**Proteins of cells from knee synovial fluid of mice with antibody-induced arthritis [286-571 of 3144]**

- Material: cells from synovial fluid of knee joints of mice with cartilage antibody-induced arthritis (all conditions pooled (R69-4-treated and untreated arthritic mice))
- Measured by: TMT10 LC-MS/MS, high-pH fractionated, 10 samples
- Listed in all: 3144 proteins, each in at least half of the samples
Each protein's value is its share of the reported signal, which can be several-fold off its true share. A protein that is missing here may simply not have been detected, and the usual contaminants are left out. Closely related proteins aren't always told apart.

- Histidine-rich glycoprotein (Hrg) [Q9ESB3]: 0.073%
- Epidermal growth factor receptor (Egfr) [Q01279]: 0.073%
- Protein-glutamine gamma-glutamyltransferase 2 (Tgm2) [P21981]: 0.072%
- Zyxin (Zyx) [Q62523]: 0.072%
- Cytoplasmic FMR1-interacting protein 2 (Cyfip2) [Q5SQX6]: 0.072%
- UTP--glucose-1-phosphate uridylyltransferase (Ugp2) [Q91ZJ5]: 0.072%
- ATP-citrate synthase (Acly) [Q91V92]: 0.071%
- V-type proton ATPase subunit B, brain isoform (Atp6v1b2) [P62814]: 0.071%
- Galectin-3 (Lgals3) [P16110]: 0.071%
- Heterochromatin protein 1-binding protein 3 (Hp1bp3) [Q3TEA8]: 0.071%
- Proteasome activator complex subunit 1 (Psme1) [P97371]: 0.071%
- Tyrosine-protein kinase Fgr (Fgr) [P14234]: 0.07%
- Protein flightless-1 homolog (Flii) [Q9JJ28]: 0.07%
- Histone H2A type 2-A (Hist2h2aa1/H2ac20/H2aj/…) [Q6GSS7]: 0.07%
- EH domain-containing protein 1 (Ehd1) [Q9WVK4]: 0.07%
- Igh protein (Igh) [Q8VCV5]: 0.07%
- Polyadenylate-binding protein 1 (Pabpc1) [P29341]: 0.07%
- Src kinase-associated phosphoprotein 2 (Skap2) [Q3UND0]: 0.069%
- Complement factor I (Cfi) [Q61129]: 0.069%
- Small ribosomal subunit protein eS4 (Rps4x) [P62702]: 0.069%
- Cullin-associated NEDD8-dissociated protein 1 (Cand1) [Q6ZQ38]: 0.069%
- Neutrophil collagenase (Mmp8) [O70138]: 0.069%
- Vacuolar protein sorting-associated protein 35 (Vps35) [Q9EQH3]: 0.069%
- Serine/threonine-protein kinase 4 (Stk4) [Q9JI11]: 0.069%
- Coagulation factor V (F5) [O88783]: 0.068%
- Small ribosomal subunit protein eS1 (Rps3a) [P97351]: 0.068%
- Myeloblastin (Prtn3) [Q61096]: 0.068%
- Peroxiredoxin-2 (Prdx2) [Q61171]: 0.068%
- GTP-binding nuclear protein Ran (Ran) [P62827]: 0.068%
- Dedicator of cytokinesis protein 8 (Dock8) [Q8C147]: 0.068%
- Ras-related protein Rap-1b (Rap1b) [Q99JI6]: 0.067%
- 14-3-3 protein gamma (Ywhag) [P61982]: 0.067%
- Small ribosomal subunit protein uS3 (Rps3) [P62908]: 0.067%
- CD44 antigen (Cd44) [Q3UNN2]: 0.066%
- Ankyrin-1 (Ank1) [Q02357]: 0.066%
- Hexokinase-1 (Hk1) [P17710]: 0.066%
- Serine/threonine-protein kinase PAK 2 (Pak2) [Q8CIN4]: 0.066%
- Coiled-coil domain-containing protein 88B (Ccdc88b) [Q4QRL3]: 0.066%
- Hypoxia up-regulated protein 1 (Hyou1) [Q9JKR6]: 0.065%
- Parkinson disease protein 7 homolog (Park7) [Q99LX0]: 0.065%
- Ribosomal protein S6 kinase alpha-1 (Rps6ka1) [P18653]: 0.065%
- Sodium/potassium-transporting ATPase subunit alpha-1 (Atp1a1) [Q8VDN2]: 0.065%
- Citrate synthase, mitochondrial (Cs) [Q9CZU6]: 0.065%
- Cytoskeleton-associated protein 4 (Ckap4) [Q8BMK4]: 0.065%
- Ubiquitin-like modifier-activating enzyme ATG7 (Atg7) [Q9D906]: 0.065%
- Sorcin (Sri) [Q6P069]: 0.064%
- Glycerol-3-phosphate dehydrogenase, mitochondrial (Gpd2) [Q64521]: 0.064%
- Ighg2a [A0A0E4B366]: 0.064%
- Heterogeneous nuclear ribonucleoprotein U-like protein 2 (Hnrnpul2) [Q00PI9]: 0.064%
- Peptidyl-prolyl cis-trans isomerase D (Ppid) [Q9CR16]: 0.064%
- Core histone macro-H2A.1 (Macroh2a1) [Q9QZQ8]: 0.064%
- ATP-dependent RNA helicase DDX3X (Ddx3x/D1Pas1) [Q62167]: 0.064%
- Bifunctional polynucleotide phosphatase/kinase (Pnkp) [Q9JLV6]: 0.063%
- Serum amyloid P-component (Apcs) [P12246]: 0.063%
- Prolyl endopeptidase (Prep) [Q9QUR6]: 0.063%
- Cytosolic non-specific dipeptidase (Cndp2) [Q9D1A2]: 0.063%
- cGMP-dependent 3',5'-cyclic phosphodiesterase (Pde2a) [Q922S4]: 0.063%
- Structural maintenance of chromosomes protein 3 (Smc3) [Q9CW03]: 0.063%
- Structural maintenance of chromosomes protein 1A (Smc1a) [Q9CU62]: 0.063%
- Nuclear mitotic apparatus protein 1 (Numa1) [E9Q7G0]: 0.062%
- Afamin (Afm) [O89020]: 0.062%
- DNA topoisomerase 1 (Top1) [Q04750]: 0.061%
- Proteasome subunit alpha type-7 (Psma7) [Q9Z2U0]: 0.061%
- Sarcoplasmic/endoplasmic reticulum calcium ATPase 3 (Atp2a3) [Q64518]: 0.061%
- Ras-related protein Rab-44 (Rab44) [Q8CB87]: 0.061%
- Apolipoprotein C-I (Apoc1) [P34928]: 0.061%
- Vesicle-fusing ATPase (Nsf) [P46460]: 0.061%
- Exportin-1 (Xpo1) [Q6P5F9]: 0.06%
- Long-chain-fatty-acid--CoA ligase 1 (Acsl1) [P41216]: 0.06%
- Ighg protein (Ighg) [Q91Z05]: 0.06%
- Bifunctional glutamate/proline--tRNA ligase (Eprs1) [Q8CGC7]: 0.06%
- Actin-related protein 2/3 complex subunit 4 (Arpc4) [P59999]: 0.06%
- NADPH--cytochrome P450 reductase (Por) [P37040]: 0.059%
- Coatomer subunit beta (Copb1) [Q9JIF7]: 0.059%
- STE20-like serine/threonine-protein kinase (Slk) [O54988]: 0.059%
- Large ribosomal subunit protein uL10 (Rplp0) [P14869]: 0.059%
- T-complex protein 1 subunit epsilon (Cct5) [P80316]: 0.059%
- Proteasome subunit alpha type-6 (Psma6) [Q9QUM9]: 0.059%
- Alpha-2-antiplasmin (Serpinf2) [Q61247]: 0.059%
- 11-beta-hydroxysteroid dehydrogenase 1 (Hsd11b1) [P50172]: 0.059%
- Na(+)/H(+) exchange regulatory cofactor NHE-RF1 (Nherf1) [P70441]: 0.058%
- Paxillin (Pxn) [Q8VI36]: 0.058%
- Ubiquitin carboxyl-terminal hydrolase 5 (Usp5) [P56399]: 0.058%
- Poly(rC)-binding protein 1 (Pcbp1) [P60335]: 0.058%
- AP-2 complex subunit alpha-2 (Ap2a2) [P17427]: 0.058%
- T-complex protein 1 subunit zeta (Cct6a) [P80317]: 0.058%
- Thymosin beta-4 (Tmsb4x) [P20065]: 0.058%
- Rho-related GTP-binding protein RhoG (Rhog) [P84096]: 0.058%
- Supervillin (Svil) [Q8K4L3]: 0.058%
- Eukaryotic translation initiation factor 3 subunit A (Eif3a) [P23116]: 0.058%
- Catalase (Cat) [P24270]: 0.058%
- Far upstream element-binding protein 2 (Khsrp) [Q3U0V1]: 0.058%
- Serine/threonine-protein phosphatase 2A catalytic subunit alpha isoform (Ppp2ca) [P63330]: 0.058%
- F-actin-capping protein subunit alpha-1 (Capza1) [P47753]: 0.058%
- Proteasome subunit alpha type-3 (Psma3) [O70435]: 0.057%
- Stathmin (Stmn1) [P54227]: 0.057%
- Solute carrier family 25 member 3 (Slc25a3) [Q8VEM8]: 0.057%
- Glycogen debranching enzyme (Agl) [F8VPN4]: 0.057%
- Engulfment and cell motility protein 1 (Elmo1) [Q8BPU7]: 0.057%
- C4b-binding protein (C4bpa) [P08607]: 0.057%
- Aconitate hydratase, mitochondrial (Aco2) [Q99KI0]: 0.057%
- Dehydrogenase/reductase SDR family member 7 (Dhrs7) [Q9CXR1]: 0.055%
- Small ribosomal subunit protein RACK1 (Rack1) [P68040]: 0.055%
- Splicing factor, proline- and glutamine-rich (Sfpq) [Q8VIJ6]: 0.055%
- Aldo-keto reductase family 1 member B1 (Akr1b1) [P45376]: 0.055%
- Resistin-like gamma (Retnlg) [Q8K426]: 0.055%
- Tropomyosin alpha-4 chain (Tpm4) [Q6IRU2]: 0.055%
- 14-3-3 protein eta (Ywhah) [P68510]: 0.055%
- Lamin-B2 (Lmnb2) [P21619]: 0.055%
- Neurobeachin-like protein 2 (Nbeal2) [Q6ZQA0]: 0.054%
- 26S proteasome non-ATPase regulatory subunit 1 (Psmd1) [Q3TXS7]: 0.054%
- Ras-related C3 botulinum toxin substrate 2 (Rac2) [Q05144]: 0.054%
- Chromobox protein homolog 3 (Cbx3) [P23198]: 0.054%
- Rho guanine nucleotide exchange factor 1 (Arhgef1) [Q61210]: 0.054%
- Tropomodulin-3 (Tmod3) [Q9JHJ0]: 0.054%
- Lamina-associated polypeptide 2, isoforms beta/delta/epsilon/gamma (Tmpo) [Q61029]: 0.054%
- T-complex protein 1 subunit gamma (Cct3) [P80318]: 0.054%
- Eukaryotic translation initiation factor 5A-1 (Eif5a) [P63242]: 0.054%
- Eukaryotic translation initiation factor 2 subunit 3, X-linked (Eif2s3x) [Q9Z0N1]: 0.054%
- Serine/threonine-protein kinase 10 (Stk10) [O55098]: 0.054%
- Bridging integrator 2 (Bin2) [D3Z6Q9]: 0.054%
- Small ribosomal subunit protein eS19 (Rps19) [Q9CZX8]: 0.054%
- Adenine phosphoribosyltransferase (Aprt) [P08030]: 0.054%
- Protein SET (Set) [Q9EQU5]: 0.053%
- Large ribosomal subunit protein P2 (Rplp2) [P99027]: 0.053%
- Bifunctional purine biosynthesis protein ATIC (Atic) [Q9CWJ9]: 0.053%
- Peroxiredoxin-1 (Prdx1) [P35700]: 0.053%
- Tyrosine-protein kinase SYK (Syk) [P48025]: 0.053%
- Lupus La protein homolog (Ssb) [P32067]: 0.053%
- Heterogeneous nuclear ribonucleoprotein Q (Syncrip) [Q7TMK9]: 0.053%
- Monocyte differentiation antigen CD14 (Cd14) [P10810]: 0.053%
- Bisphosphoglycerate mutase (Bpgm) [P15327]: 0.053%
- Coronin-7 (Coro7) [Q9D2V7]: 0.052%
- Signal transducer and activator of transcription 1 (Stat1) [P42225]: 0.052%
- Scaffold protein ILK (Ilk) [O55222]: 0.052%
- RNA-binding motif protein, X chromosome (Rbmx) [Q9WV02]: 0.052%
- Splicing factor 3B subunit 3 (Sf3b3) [Q921M3]: 0.052%
- Complement component C7 (C7) [D3YXF5]: 0.051%
- Rho-associated protein kinase 1 (Rock1) [P70335]: 0.051%
- Exportin-2 (Cse1l) [Q9ERK4]: 0.051%
- Aldo-keto reductase family 1 member A1 (Akr1a1) [Q9JII6]: 0.051%
- Prostaglandin reductase 1 (Ptgr1) [Q91YR9]: 0.051%
- Bleomycin hydrolase (Blmh) [Q8R016]: 0.051%
- Tyrosine-protein kinase HCK (Hck) [P08103]: 0.051%
- Large ribosomal subunit protein uL23 (Rpl23a) [P62751]: 0.051%
- Serum amyloid A-2 protein (Saa2) [P05367]: 0.051%
- Major urinary protein 12 (Mup14) [A2CEK7]: 0.051%
- 26S proteasome regulatory subunit 7 (Psmc2) [P46471]: 0.051%
- von Willebrand factor (Vwf) [Q8CIZ8]: 0.05%
- 26S proteasome non-ATPase regulatory subunit 2 (Psmd2) [Q8VDM4]: 0.05%
- Ras-related protein Rab-8A (Rab8a) [P55258]: 0.05%
- CapZ-interacting protein (Rcsd1) [Q3UZA1]: 0.05%
- Stress-70 protein, mitochondrial (Hspa9) [P38647]: 0.05%
- Integrin alpha-L (Itgal) [P24063]: 0.05%
- Large ribosomal subunit protein eL6 (Rpl6) [P47911]: 0.05%
- Sulfhydryl oxidase 1 (Qsox1) [Q8BND5]: 0.05%
- Protein S100-A6 (S100a6) [P14069]: 0.05%
- Mitogen-activated protein kinase 14 (Mapk14) [P47811]: 0.05%
- V-type proton ATPase subunit E 1 (Atp6v1e1) [P50518]: 0.05%
- Large ribosomal subunit protein uL3 (Rpl3) [P27659]: 0.05%
- Dipeptidyl peptidase 3 (Dpp3) [Q99KK7]: 0.049%
- Nucleophosmin (Npm1) [Q61937]: 0.049%
- Aldehyde dehydrogenase family 3 member B1 (Aldh3b1) [Q80VQ0]: 0.049%
- Serrate RNA effector molecule homolog (Srrt) [Q99MR6]: 0.049%
- Beta-hexosaminidase subunit alpha (Hexa) [P29416]: 0.049%
- Serine/threonine-protein phosphatase PP1-beta catalytic subunit (Ppp1cb) [P62141]: 0.049%
- Spliceosome RNA helicase Ddx39b (Ddx39b) [Q9Z1N5]: 0.049%
- Proteasome subunit alpha type-5 (Psma5) [Q9Z2U1]: 0.049%
- Microtubule-associated protein 4 (Map4) [P27546]: 0.048%
- Unconventional myosin-Ig (Myo1g) [Q5SUA5]: 0.048%
- Ras-related protein Rab-5C (Rab5c) [P35278]: 0.048%
- Kinesin-1 heavy chain (Kif5b) [Q61768]: 0.048%
- Proliferation marker protein Ki-67 (Mki67) [E9PVX6]: 0.048%
- Tyrosine-protein kinase Lyn (Lyn) [P25911]: 0.048%
- CAAX prenyl protease 1 homolog (Zmpste24) [Q80W54]: 0.048%
- Large ribosomal subunit protein uL4 (Rpl4) [Q9D8E6]: 0.048%
- Sulfide:quinone oxidoreductase, mitochondrial (Sqor) [Q9R112]: 0.048%
- Ras-related protein Rab-14 (Rab14) [Q91V41]: 0.047%
- Prothymosin alpha (Ptma) [P26350]: 0.047%
- Heterogeneous nuclear ribonucleoprotein F (Hnrnpf) [Q9Z2X1]: 0.047%
- Coatomer subunit delta (Arcn1) [Q5XJY5]: 0.047%
- Peptidoglycan recognition protein 1 (Pglyrp1) [O88593]: 0.047%
- Rho GTPase-activating protein 25 (Arhgap25) [Q8BYW1]: 0.047%
- Arylsulfatase B (Arsb) [P50429]: 0.047%
- Neutral alpha-glucosidase AB (Ganab) [Q8BHN3]: 0.047%
- Pre-mRNA-processing-splicing factor 8 (Prpf8) [Q99PV0]: 0.047%
- Heterogeneous nuclear ribonucleoproteins C1/C2 (Hnrnpc) [Q9Z204]: 0.047%
- Phosphatidylinositol transfer protein alpha isoform (Pitpna) [P53810]: 0.047%
- Proteasome subunit beta type-2 (Psmb2) [Q9R1P3]: 0.046%
- 14-3-3 protein beta/alpha (Ywhab) [Q9CQV8]: 0.046%
- Sortilin-related receptor (Sorl1) [O88307]: 0.046%
- Prolow-density lipoprotein receptor-related protein 1 (Lrp1) [Q91ZX7]: 0.046%
- Carbonic anhydrase 1 (Ca1) [P13634]: 0.046%
- Protein phosphatase 1 regulatory subunit 12A (Ppp1r12a) [Q9DBR7]: 0.046%
- Serine/threonine-protein phosphatase 6 regulatory ankyrin repeat subunit B (Ankrd44) [B2RXR6]: 0.046%
- V-type proton ATPase subunit a (Tcirg1) [Q9JL12]: 0.046%
- Prostaglandin E synthase 3 (Ptges3) [Q9R0Q7]: 0.046%
- Lysosomal alpha-mannosidase (Man2b1) [O09159]: 0.045%
- Ras GTPase-activating-like protein IQGAP2 (Iqgap2) [Q3UQ44]: 0.045%
- 26S proteasome non-ATPase regulatory subunit 11 (Psmd11) [Q8BG32]: 0.045%
- Protein kinase C and casein kinase substrate in neurons protein 2 (Pacsin2) [Q9WVE8]: 0.045%
- Rho GDP-dissociation inhibitor 1 (Arhgdia) [Q99PT1]: 0.045%
- Estradiol 17-beta-dehydrogenase 11 (Hsd17b11) [Q9EQ06]: 0.045%
- V-type proton ATPase subunit C 1 (Atp6v1c1) [Q9Z1G3]: 0.045%
- Heterogeneous nuclear ribonucleoprotein A/B (Hnrnpab) [Q99020]: 0.045%
- Nucleoprotein TPR (Tpr) [F6ZDS4]: 0.045%
- Calpastatin (Cast) [P51125]: 0.045%
- Leucine-rich HEV glycoprotein (Lrg1) [Q91XL1]: 0.045%
- Complement component C8 alpha chain (C8a) [Q8K182]: 0.044%
- Splicing factor 3B subunit 1 (Sf3b1) [Q99NB9]: 0.044%
- Endoplasmic reticulum resident protein 29 (Erp29) [P57759]: 0.044%
- Large ribosomal subunit protein uL1 (Rpl10a) [P53026]: 0.044%
- Proteasome subunit alpha type-4 (Psma4) [Q9R1P0]: 0.044%
- Alpha-1-acid glycoprotein 1 (Orm1) [Q60590]: 0.044%
- Proteasome subunit beta type-1 (Psmb1) [O09061]: 0.044%
- Heterogeneous nuclear ribonucleoprotein A0 (Hnrnpa0) [Q9CX86]: 0.044%
- Protein RCC2 (Rcc2) [Q8BK67]: 0.044%
- Vesicle-associated membrane protein-associated protein A (Vapa) [Q9WV55]: 0.044%
- Small ribosomal subunit protein eS12 (Rps12) [P63323]: 0.044%
- Adenosylhomocysteinase (Ahcy) [P50247]: 0.044%
- Synaptic vesicle membrane protein VAT-1 homolog (Vat1) [Q62465]: 0.044%
- Coronin-1C (Coro1c) [Q9WUM4]: 0.044%
- Calcium-binding protein 39 (Cab39) [Q06138]: 0.043%
- Flotillin-1 (Flot1) [O08917]: 0.043%
- Protein 4.1 (Epb41) [P48193]: 0.043%
- Tumor protein D52 (Tpd52) [Q62393]: 0.043%
- Mast cell-expressed membrane protein 1 (Mcemp1) [Q9D8U6]: 0.043%
- Annexin A7 (Anxa7) [Q07076]: 0.043%
- 4-trimethylaminobutyraldehyde dehydrogenase (Aldh9a1) [Q9JLJ2]: 0.043%
- Phosphatidylethanolamine-binding protein 1 (Pebp1) [P70296]: 0.043%
- Mitogen-activated protein kinase 3 (Mapk3) [Q63844]: 0.043%
- TAR DNA-binding protein 43 (Tardbp) [Q921F2]: 0.043%
- Fragile X messenger ribonucleoprotein 1 (Fmr1) [P35922]: 0.043%
- Ras-related protein Rab-6A (Rab6a/Rab6b) [P35279]: 0.043%
- Microtubule-associated protein RP/EB family member 1 (Mapre1) [Q61166]: 0.043%
- 26S proteasome non-ATPase regulatory subunit 13 (Psmd13) [Q9WVJ2]: 0.043%
- Ras-related protein Rab-2A (Rab2a/Rab2b) [P53994]: 0.042%
- Protein AMBP (Ambp) [Q07456]: 0.042%
- Growth factor receptor-bound protein 2 (Grb2) [Q60631]: 0.042%
- Galectin-1 (Lgals1) [P16045]: 0.042%
- S-formylglutathione hydrolase (Esd) [Q9R0P3]: 0.042%
- Small ribosomal subunit protein eS25 (Rps25) [P62852]: 0.042%
- DNA damage-binding protein 1 (Ddb1) [Q3U1J4]: 0.042%
- Dual specificity mitogen-activated protein kinase kinase 1 (Map2k1) [P31938]: 0.042%
- Valine--tRNA ligase (Vars1) [Q9Z1Q9]: 0.042%
- Beta-arrestin-2 (Arrb2) [Q91YI4]: 0.042%
- Nck-associated protein 1-like (Nckap1l) [Q8K1X4]: 0.042%
- Docking protein 3 (Dok3) [Q9QZK7]: 0.042%
- Histone H1.1 (H1-1) [P43275]: 0.042%
- Heterogeneous nuclear ribonucleoprotein H (Hnrnph1) [O35737]: 0.042%
- Beta-adrenergic receptor kinase 1 (Grk2) [Q99MK8]: 0.042%
- Platelet-activating factor acetylhydrolase IB subunit beta (Pafah1b1) [P63005]: 0.042%
- Proteasome activator complex subunit 2 (Psme2) [P97372]: 0.042%
- U5 small nuclear ribonucleoprotein 200 kDa helicase (Snrnp200) [Q6P4T2]: 0.042%
- Histone H1.2 (H1-2) [P15864]: 0.041%
- Hepatoma-derived growth factor (Hdgf) [P51859]: 0.041%
- Coatomer subunit beta' (Copb2) [O55029]: 0.041%
- Large ribosomal subunit protein eL8 (Rpl7a) [P12970]: 0.041%
- Heterogeneous nuclear ribonucleoprotein U-like protein 1 (Hnrnpul1) [Q8VDM6]: 0.041%
- Small ribosomal subunit protein uS4 (Rps9) [Q6ZWN5]: 0.041%
- 26S proteasome regulatory subunit 6A (Psmc3) [O88685]: 0.041%
- Adenylate kinase 2, mitochondrial (Ak2) [Q9WTP6]: 0.041%
- Sterol carrier protein 2 (Scp2) [P32020]: 0.041%
- AP-1 complex subunit gamma-1 (Ap1g1) [P22892]: 0.041%
- Filamin-B (Flnb) [Q80X90]: 0.041%
- Plasma kallikrein (Klkb1) [P26262]: 0.041%
- Tripeptidyl-peptidase 2 (Tpp2) [Q64514]: 0.041%
- Complement component C9 (C9) [P06683]: 0.041%
- ATP synthase peripheral stalk subunit b, mitochondrial (Atp5pb) [Q9CQQ7]: 0.041%
- Small ribosomal subunit protein uS15 (Rps13) [P62301]: 0.041%
- SH3 domain-binding glutamic acid-rich-like protein 3 (Sh3bgrl3) [Q91VW3]: 0.041%
- Phosphoglucomutase-1 (Pgm1) [Q9D0F9]: 0.041%
- Cytochrome b-245 light chain (Cyba) [Q61462]: 0.041%
- C-1-tetrahydrofolate synthase, cytoplasmic (Mthfd1) [Q922D8]: 0.041%
- Nuclear pore membrane glycoprotein 210 (Nup210) [Q9QY81]: 0.04%
- Golgi apparatus protein 1 (Glg1) [Q61543]: 0.04%
- Small ribosomal subunit protein eS8 (Rps8) [P62242]: 0.04%
- Ubiquitin-conjugating enzyme E2 L3 (Ube2l3) [P68037]: 0.04%
- Apoptotic protease-activating factor 1 (Apaf1) [O88879]: 0.04%
- UMP-CMP kinase 2, mitochondrial (Cmpk2) [Q3U5Q7]: 0.04%
- Pleckstrin homology domain-containing family O member 2 (Plekho2) [Q8K124]: 0.04%
- 14-3-3 protein theta (Ywhaq) [P68254]: 0.04%
- Nicotinamide phosphoribosyltransferase (Nampt) [Q99KQ4]: 0.04%
- Thyroid hormone receptor-associated protein 3 (Thrap3) [Q569Z6]: 0.04%
- Small ribosomal subunit protein uS2 (Rpsa) [P14206]: 0.039%
- ATP-dependent RNA helicase DHX15 (Dhx15) [O35286]: 0.039%